LEA19 Late embryogenesis abundant protein 19 in Oryza sativa [P0C5A4]

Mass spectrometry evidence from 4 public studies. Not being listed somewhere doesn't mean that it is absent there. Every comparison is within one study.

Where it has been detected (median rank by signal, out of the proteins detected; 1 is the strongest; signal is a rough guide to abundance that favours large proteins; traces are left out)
* seedling — no. 150 of 4200 (1 study)
* leaf — no. 2600 of 6800 (2 studies, 2300 to 2900)

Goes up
* leaves of two-week-old hydroponically grown rice plants | 150 mM NaCl (12 h) vs untreated | 3-fold (n=3)

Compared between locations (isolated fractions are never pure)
* Oryza sativa | seed vs leaf | 320-fold higher (n=3)